Canis lupus FAF2 Fas associated factor family member 2

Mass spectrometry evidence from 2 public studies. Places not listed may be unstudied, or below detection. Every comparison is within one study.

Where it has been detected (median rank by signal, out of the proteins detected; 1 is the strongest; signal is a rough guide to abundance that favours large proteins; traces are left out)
  endothelial colony-forming cells [#2400 of 7200 (1 study)]

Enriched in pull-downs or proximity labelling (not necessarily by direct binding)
  claudin 10b pull-down vs GFP alone — anti-GFP pull-downs from MDCK-C7 cells expressing tagged human claudins or GFP — 3x (n=4)
  claudin 11 pull-down vs GFP alone — anti-GFP pull-downs from MDCK-C7 cells expressing tagged human claudins or GFP — 3.4x (n=4)
  claudin 12 pull-down vs GFP alone — anti-GFP pull-downs from MDCK-C7 cells expressing tagged human claudins or GFP — 3.2x (n=4)
  claudin 14 pull-down vs GFP alone — anti-GFP pull-downs from MDCK-C7 cells expressing tagged human claudins or GFP — 2.4x (n=4); this study has 6 more such comparisons